== Plasma metabolites in diabetic db/db versus lean db/m mice in the light phase ==

db/db mice carry two defective leptin receptor alleles, which makes them overeat and develop obesity and type 2 diabetes. Heterozygous db/m littermates stay lean. Plasma was taken from chow-fed males at 10 months of age at ZT5, in the light or rest phase, and analysed by untargeted reversed-phase LC-MS in negative ion mode.

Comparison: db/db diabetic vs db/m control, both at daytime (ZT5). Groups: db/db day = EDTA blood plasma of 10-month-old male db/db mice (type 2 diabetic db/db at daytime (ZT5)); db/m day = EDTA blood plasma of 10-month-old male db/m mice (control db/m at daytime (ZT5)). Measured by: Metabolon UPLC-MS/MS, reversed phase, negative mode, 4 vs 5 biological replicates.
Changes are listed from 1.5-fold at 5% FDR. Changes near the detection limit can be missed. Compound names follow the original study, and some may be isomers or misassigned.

Of 290 compounds compared, 9 were higher and 21 lower in “db/db day” than in “db/m day”.

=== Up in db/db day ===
Cholic acid: 28×; Taurocholic acid: 9×; 4-Ethylphenyl sulfate: 6.1×; Phenylacetic acid: 5.7×; 4-Ethylphenol glucuronide: 5.4×; Indoleacrylic acid: 3.4×; 3-Hydroxy-2-ethylpropionic acid: 2.9×; Uric acid: 2.7×; N-Oleoyltaurine: 2.4×.

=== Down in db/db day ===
Methyl glucopyranoside: 37×; 1,5-Anhydroglucitol: 31×; Cinnamoylglycine: 9.7×; Phenylpropionylglycine: 9.4×; Xanthurenic acid: 6.4×; 3-Acetylphenol sulfate: 5.3×; Isocaproylglycine: 4.5×; N-Acetylcarnosine: 4×; Indoxyl glucuronide: 3.9×; Hexanoylglycine: 3.8×; Phenol glucuronide: 3.7×; Propionylglycine: 3.4×; 3-Hydroxypropylmercapturic acid: 3.3×; Imidazolelactic acid: 3.1×; Equol sulfate: 2.8×; 6-Oxopiperidine-2-carboxylic acid: 2.6×; Histidine: 2.3×; Indoleacetylglycine: 2.3×; Equol glucuronide: 2×; Nonadecanoic acid: 1.9×; 17-Methylstearic acid: 1.7×.

The strongest decreases are in 1,5-anhydroglucitol and methyl glucopyranoside, as expected with hyperglycemia and glucose loss in the urine. Cholic acid and taurocholate are much higher. Several acylglycines and other conjugates of gut-microbial metabolites are lower, which may partly reflect the different food intake and gut microbiota of the hyperphagic db/db mice.